Zinc finger protein 990 (Zfp990), Mus musculus [B1AVN5]

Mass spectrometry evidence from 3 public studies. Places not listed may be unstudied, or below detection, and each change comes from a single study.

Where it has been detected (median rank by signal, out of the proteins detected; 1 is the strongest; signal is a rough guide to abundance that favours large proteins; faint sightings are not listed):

- cardiomyocytes; #480 of 910 (1 study)

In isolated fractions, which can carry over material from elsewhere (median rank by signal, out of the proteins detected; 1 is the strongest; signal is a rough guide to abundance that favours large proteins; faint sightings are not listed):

- embryonic stem cells, chromatin; #2300 of 7900 (1 study)

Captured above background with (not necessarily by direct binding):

- H3K9me3-targeted ProtA-Turbo vs IgG-targeted control, in Suv39h1/2 double knockout cells [streptavidin pull-downs after antibody-targeted ProtA-Turbo biotinylation in mouse embryonic stem cells]: quantified only in KO H3K9me3 (n=3)